**ATP-dependent RNA helicase DDX3X (Ddx3x), Mus musculus (entries 1 to 187 of 374)**

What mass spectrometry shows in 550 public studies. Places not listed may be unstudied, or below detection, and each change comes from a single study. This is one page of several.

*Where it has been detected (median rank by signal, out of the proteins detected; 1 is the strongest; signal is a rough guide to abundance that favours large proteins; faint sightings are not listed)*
- somites	#73 of 7500 (1 study)
- anterior presomitic mesoderm	#80 of 7500 (1 study)
- posterior presomitic mesoderm	#83 of 7400 (1 study)
- fibroblasts	#110 of 7900 (1 study)
- bone marrow inflammatory monocytes	#110 of 6700 (1 study)
- neocortex	#98 of 5100 (1 study)
- CLU177 cells	#88 of 4100 (1 study)
- hepatocellular carcinoma tumor	#48 of 1100 (1 study)
- head	#110 of 5800 (1 study)
- gastruloids	#120 of 5500 (1 study)
- activated B cells	#140 of 7800 (2 studies, 130 to 160)
- ovary	#150 of 6900 (2 studies, 110 to 190)
- ML-1 cells	#160 of 7000 (1 study)
- T-cell blasts	#120 of 4100 (1 study)
- muscle satellite cells	#100 of 2700 (1 study)
- cytotoxic T cells	#170 of 6800 (3 studies, 140 to 180)
- embryo	#150 of 5400 (2 studies, 120 to 180)
- neural progenitor cells	#130 of 4000 (2 studies, 36 to 230)
- Th2 cells	#180 of 7100 (1 study)
- blood progenitor cells	#200 of 8300 (1 study)
- thymus	#200 of 7900 (2 studies, 160 to 250)
- cardiac endothelial cells	#110 of 2100 (1 study)
- PMJ2-R cells	#46 of 370 (1 study)
- pancreatic cancer organoids	#180 of 5100 (1 study)
- TtT/GF cells	#110 of 2000 (1 study)
- late 1-cell embryo	#180 of 5200 (2 studies, 170 to 190)
- intestinal epithelial cells	#220 of 7300 (1 study)
- colon epithelium (Mus musculus with Citrobacter rodentium)	#210 of 6300 (1 study)
- MEF cells	#190 of 5100 (1 study)
- cancer-associated fibroblasts	#210 of 5500 (1 study)
- MII oocytes	#220 of 5200 (3 studies, 180 to 420)
- embryonic stem cells	#210 of 5100 (22 studies, middle half 160 to 310)
- blastocyst	#220 of 5200 (2 studies)
- CD8+ T cells	#250 of 6700 (9 studies, middle half 130 to 460)
- KP-1 cells	#190 of 3600 (1 study)
- colon (Mus musculus with Citrobacter rodentium)	#220 of 4700 (1 study)
- Hoxb8-FL cells	#160 of 2600 (1 study)
- late 2-cell embryo	#230 of 5200 (2 studies, 230 to 240)
- small cell lung cancer cells	#260 of 5700 (1 study)
- C2C12 cells	#270 of 6100 (2 studies, 240 to 300)
- B cells	#280 of 6500 (3 studies, 94 to 550)
- pancreatic epithelial cells	#260 of 5400 (1 study)
- submandibular gland	#220 of 3900 (1 study)
- mini-oocytes	#280 of 6000 (1 study)
- full-grown oocytes	#230 of 4200 (1 study)
- sublingual gland	#230 of 3900 (1 study)
- alveolar type 2 cells	#220 of 3700 (1 study)
- Y1 cells	#220 of 3400 (1 study)
- IMG microglial cells	#340 of 7700 (2 studies, 290 to 380)
- pluripotent stem cells	#320 of 7000 (1 study)
- leukemia stem cells	#300 of 6100 (2 studies, 260 to 340)
- Neuro-2a cells	#290 of 5200 (2 studies, 140 to 440)
- embryonic fibroblasts	#320 of 6400 (17 studies, middle half 230 to 470)
- cortical thymic epithelial cells	#220 of 2900 (1 study)
- NIH-3T3 cells	#320 of 5700 (5 studies, 180 to 380)
- pulmonary artery smooth muscle cells	#200 of 2200 (1 study)
- neural stem cells	#310 of 5200 (2 studies, 75 to 540)
- mast cells	#350 of 6600 (1 study)
- tenocytes	#340 of 6200 (1 study)
- dorsal root ganglion macrophages	#190 of 1900 (1 study)
- Paneth cells (Mus musculus with Salmonella enterica)	#300 of 4600 (1 study)
- mIMCD-3 cells	#320 of 5100 (2 studies, 220 to 410)
- granulosa cells	#250 of 3200 (1 study)
- sciatic nerve	#290 of 3900 (2 studies, 220 to 350)
- intestine	#410 of 7600 (3 studies, 220 to 660)
- Paneth cells	#320 of 4600 (1 study)
- RAW264.7 cells	#350 of 4900 (5 studies, 170 to 800)
- skin	#260 of 2700 (3 studies, 180 to 330)
- distal colon	#400 of 6000 (1 study)
- gastric epithelial cells	#340 of 4400 (1 study)
- cortical neurons (Mus musculus with West Nile virus)	#360 of 4800 (1 study)
- J774A.1 cells	#410 of 5900 (1 study)
- ileum	#320 of 3600 (2 studies, 280 to 370)
- intestinal crypt (Paneth cell-enriched)	#170 of 1000 (1 study)
- bone marrow neutrophils	#270 of 2500 (2 studies, 110 to 430)
- immortalized bone marrow-derived macrophages	#360 of 4400 (3 studies, 190 to 610)
- kidney glomerulus	#520 of 8800 (1 study)
- pancreatic islets	#520 of 8400 (3 studies, 330 to 1300)
- stomach	#500 of 7700 (3 studies, 250 to 790)
- proximal colon	#450 of 5900 (1 study)
- Pfa1 embryonic fibroblasts	#260 of 1900 (1 study)
- bone marrow	#520 of 7600 (2 studies, 410 to 630)
- spleen	#500 of 7000 (10 studies, middle half 220 to 660)
- pancreas	#320 of 2700 (5 studies, 110 to 1200)
- muscle stem cells	#470 of 5900 (2 studies, 280 to 650)
- dorsal root ganglion	#530 of 7600 (2 studies, 350 to 710)
- nucleus pulposus	#400 of 4300 (1 study)
- CD4+ T cells	#500 of 6500 (4 studies, 370 to 690)
- hematopoietic stem cells	#240 of 1500 (3 studies, 130 to 310)
- hepatoma cells	#580 of 8600 (1 study)
- oocytes	#290 of 2000 (6 studies, 180 to 360)
- blood basophils	#390 of 3700 (1 study)
- naive CD4+ T cells	#320 of 2300 (2 studies, 220 to 420)
- gonadal white adipocytes	#580 of 7600 (1 study)
- hippocampal neurons	#580 of 7300 (2 studies, 400 to 760)
- C2C12 myotubes	#500 of 5400 (2 studies, 340 to 660)
- neuroblastoma tumor	#630 of 8200 (2 studies, 210 to 1100)
- reticulocytes	#320 of 2000 (1 study)
- AML12 cells	#540 of 5800 (2 studies, 150 to 940)
- thoracic aorta	#640 of 7900 (1 study)
- BMA3.1A7 cells	#540 of 5500 (1 study)
- monocytic MDSCs	#310 of 1900 (1 study)
- cortical neurons	#510 of 4900 (5 studies, 91 to 2800)
- lacrimal gland	#280 of 1500 (1 study)
- LSK hematopoietic stem and progenitor cells	#290 of 1500 (1 study)
- bone marrow-derived macrophages	#580 of 6100 (9 studies, middle half 300 to 590)
- γδT17 cells	#580 of 6100 (1 study)
- KPK cells	#460 of 3700 (1 study)
- brain endothelial cells	#430 of 3100 (3 studies, 390 to 1100)
- adipose tissue	#620 of 6500 (1 study)
- pancreatic cancer cells	#650 of 7100 (1 study)
- MIN6 cells	#740 of 8300 (1 study)
- T cells	#550 of 4500 (2 studies, 350 to 750)
- lung adenocarcinoma cells	#610 of 5500 (1 study)
- lens	#460 of 3100 (2 studies, 320 to 590)
- glomerulus	#600 of 5200 (4 studies, 500 to 630)
- cerebellum	#650 of 6000 (7 studies, 340 to 1400)
- dendritic cells	#200 of 560 (1 study)
- Th17 cells	#590 of 4600 (2 studies, 330 to 850)
- Hepa 1-6 cells	#700 of 6100 (2 studies, 340 to 1000)
- colon	#620 of 4800 (7 studies, 120 to 1300)
- astrocytes	#740 of 6800 (2 studies, 240 to 1300)
- kidney	#700 of 5800 (18 studies, middle half 580 to 1100)
- morula	#600 of 4300 (2 studies, 220 to 980)
- GT1-7 cells	#560 of 3700 (1 study)
- hepatocytes	#580 of 3900 (5 studies, 300 to 1400)
- spinal cord macrophages	#850 of 8400 (1 study)
- aorta	#560 of 3600 (5 studies, 350 to 1100)
- lung	#750 of 6300 (13 studies, middle half 570 to 880)
- intestinal villus	#310 of 1000 (1 study)
- glomeruli	#950 of 9700 (1 study)
- colon epithelial cells	#840 of 6800 (3 studies, 190 to 1500)
- CGR8 cells	#790 of 6000 (1 study)
- lineage-negative bone marrow cells	#650 of 4000 (1 study)
- blood myeloid cells	#790 of 6000 (1 study)
- ileum (Mus musculus with Schistosoma mansoni)	#340 of 1100 (1 study)
- forebrain excitatory neurons	#710 of 4700 (1 study)
- heart endothelial cells	#310 of 820 (1 study)
- kidney (Mus musculus with Mouse kidney parvovirus)	#490 of 2100 (1 study)
- skeletal muscle endothelial cells	#310 of 810 (1 study)
- retina	#720 of 4400 (9 studies, middle half 350 to 1000)
- large intestine	#930 of 7300 (1 study)
- brain	#830 of 5700 (26 studies, middle half 540 to 1500)
- middle cerebral artery	#360 of 1100 (1 study)
- intestinal smooth muscle	#340 of 960 (1 study)
- spermatogonia	#870 of 5900 (2 studies, 130 to 1600)
- liver	#820 of 5200 (67 studies, middle half 620 to 1200)
- left ventricle	#790 of 4700 (4 studies, 460 to 800)
- immortalized macrophages	#820 of 4900 (1 study)
- embryonic heart ventricle	#270 of 500 (1 study)
- microglia	#930 of 6000 (7 studies, 710 to 1800)
- tibialis anterior muscle	#540 of 2000 (3 studies, 500 to 610)
- right ventricle	#830 of 4600 (3 studies, 470 to 850)
- macrophages	#930 of 5500 (2 studies, 320 to 1500)
- intestinal crypts	#780 of 3800 (2 studies, 360 to 1200)
- heart	#830 of 4300 (16 studies, middle half 510 to 1100)
- lung endothelial cells	#380 of 900 (1 study)
- cerebral cortex	#1000 of 6300 (5 studies, 630 to 3300)
- Purkinje cells	#670 of 2600 (1 study)
- bone marrow-derived dendritic cells	#750 of 3200 (1 study)
- skeletal muscle	#810 of 3600 (11 studies, middle half 660 to 1300)
- striatum	#1100 of 6500 (5 studies, 470 to 1900)
- suprachiasmatic nucleus	#530 of 1500 (1 study)
- N9 microglia	#1100 of 6300 (1 study)
- kidney tubules	#1100 of 6100 (2 studies)
- frontal cortex	#1000 of 5400 (2 studies, 830 to 1200)
- brown adipose tissue	#960 of 4700 (7 studies, 640 to 2300)
- hippocampus	#990 of 4800 (27 studies, middle half 770 to 1800)
- prostate	#800 of 3100 (2 studies, 690 to 920)
- flexor digitorum brevis muscle	#600 of 1700 (1 study)
- lens fiber cells	#710 of 2300 (1 study)
- olfactory bulb	#1000 of 4800 (2 studies, 760 to 1300)
- small intestine	#1200 of 6000 (2 studies, 480 to 1900)
- hypothalamus	#1300 of 6700 (4 studies, 660 to 1400)
- brainstem	#1100 of 5000 (2 studies, 340 to 1800)
- cortical astrocytes	#1200 of 6500 (1 study)
- saliva	#810 of 2700 (1 study)
- testis	#1300 of 7200 (5 studies, 200 to 3300)
- heart left ventricle	#1100 of 5100 (2 studies, 360 to 1900)
- femur	#960 of 3700 (2 studies, 500 to 1400)
- cecal submucosal edema	#710 of 2100 (1 study)
- gastrocnemius muscle	#880 of 3100 (6 studies, 640 to 1500)
- jejunum	#1100 of 4500 (4 studies, 280 to 1900)
- extensor digitorum longus muscle	#940 of 3400 (2 studies, 620 to 1300)
- cardiomyocytes	#1000 of 3900 (2 studies, 550 to 1500)
- subcutaneous white adipose tissue	#1300 of 6100 (3 studies, 780 to 1500)
- midbrain	#1200 of 5100 (1 study)